**A0A0D3CUB0, Glucan endo-1,3-beta-D-glucosidase, Brassica oleracea**

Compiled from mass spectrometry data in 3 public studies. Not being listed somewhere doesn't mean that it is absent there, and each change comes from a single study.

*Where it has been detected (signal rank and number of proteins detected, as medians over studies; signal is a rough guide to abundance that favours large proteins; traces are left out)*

- leaf [rank 1500 of 5200 (1 study)]

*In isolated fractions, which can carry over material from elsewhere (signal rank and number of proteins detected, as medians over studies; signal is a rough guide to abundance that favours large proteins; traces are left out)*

- oral secretion, regurgitant (Pieris brassicae with Brassica oleracea) [rank 85 of 480 (1 study)]
- apoplast, extracellular vesicles [rank 200 of 890 (1 study)]